## Chlamydomonas reinhardtii CHLRE_12g493950v5 (Uncharacterized protein)

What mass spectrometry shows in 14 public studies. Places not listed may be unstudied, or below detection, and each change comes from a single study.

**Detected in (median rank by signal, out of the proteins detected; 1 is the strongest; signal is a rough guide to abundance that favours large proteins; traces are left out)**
cultured cells: no. 540 of 2600 (12 studies, middle half 500 to 750)

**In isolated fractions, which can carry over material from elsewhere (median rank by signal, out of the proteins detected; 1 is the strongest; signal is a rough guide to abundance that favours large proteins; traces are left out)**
cultured cells, thylakoids: no. 420 of 2200 (1 study)
cultured cells, membranes: no. 470 of 1800 (1 study)

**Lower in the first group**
Chlamydomonas reinhardtii CC-4349 cells grown photoautotrophically; very low CO2 (24 h) vs high CO2, in wild type: 1.9-fold (n=6)